Title: TMED2 GOLD domain-containing protein, Sus scrofa

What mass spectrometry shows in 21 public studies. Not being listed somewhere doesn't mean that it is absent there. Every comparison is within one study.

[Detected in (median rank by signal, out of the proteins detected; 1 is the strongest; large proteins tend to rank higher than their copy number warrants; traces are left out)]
anterior pituitary cells	#130 of 6400 (1 study)
cecum	#340 of 3500 (1 study)
proximal colon	#360 of 3500 (1 study)
distal colon	#370 of 3200 (1 study)
endometrium	#480 of 5100 (1 study)
stomach pylorus	#390 of 3000 (1 study)
lung	#730 of 4600 (1 study)
stomach fundus	#530 of 2400 (1 study)
pancreatic ductal organoids	#1000 of 8300 (1 study)
pancreas	#920 of 6500 (2 studies, 600 to 1300)
jejunum	#720 of 3500 (1 study)
ileum	#740 of 3300 (1 study)
jejunum (Sus scrofa domesticus with Porcine epidemic diarrhea virus)	#460 of 1300 (1 study)
jejunum	#510 of 1300 (1 study)
granulosa cells	#910 of 3700 (2 studies, 180 to 1600)
liver	#1200 of 3700 (2 studies, 1100 to 1200)
pituitary gland	#1700 of 6400 (1 study)
glomerulus	#800 of 1400 (1 study)
breast	#1000 of 2200 (1 study)
kidney	#1500 of 3300 (1 study)
peripheral blood mononuclear cells	#1500 of 2800 (1 study)
artery	#1300 of 2100 (1 study)
lung	#2500 of 6100 (1 study)
heart left ventricle	#2400 of 3500 (1 study)
caudate nucleus	#3000 of 5100 (1 study)
cerebral cortex	#3000 of 4600 (1 study)

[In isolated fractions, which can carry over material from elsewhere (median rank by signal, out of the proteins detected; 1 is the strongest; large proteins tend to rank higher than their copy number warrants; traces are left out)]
gastric parietal cells, stimulation-associated vesicles	#680 of 2400 (1 study)